**Gtf2h5, General transcription factor IIH subunit 5 in Mus musculus**

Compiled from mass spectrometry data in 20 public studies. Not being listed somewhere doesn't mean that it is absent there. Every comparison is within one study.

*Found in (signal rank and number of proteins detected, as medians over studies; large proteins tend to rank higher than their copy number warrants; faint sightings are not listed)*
hepatoma cells — no. 2600 of 8600 (1 study)
pluripotent stem cells — no. 2600 of 7000 (1 study)
round spermatids — no. 3300 of 7000 (1 study)
T cells — no. 3500 of 7400 (1 study)
embryonic stem cells — no. 3100 of 5200 (7 studies, 1700 to 3500)
colon — no. 4200 of 7500 (1 study)
spermatogonia — no. 4200 of 7300 (1 study)
spermatocytes — no. 4200 of 7000 (1 study)
testis — no. 4700 of 8400 (1 study)
B16-F10 cells — no. 4500 of 7400 (1 study)
Hepa 1-6 cells — no. 4800 of 7800 (1 study)
ovary — no. 5400 of 7900 (1 study)
embryonic fibroblasts — no. 5900 of 9000 (1 study)

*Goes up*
intestinal epithelial cells isolated from the colon of mice; wild-type Citrobacter rodentium infection vs uninfected: 1.6x (n=2)

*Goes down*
brain of C57BL/6J mice; 4 weeks vs 1 week of age: quantified only in 1 week (n=9)

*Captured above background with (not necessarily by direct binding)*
nucleic acid affinity pull-downs from lysates of mouse RAW 264.7 macrophages; 5' triphosphate ssRNA vs 5' hydroxyl ssRNA: quantified only in ssRNA-PPP (n=4)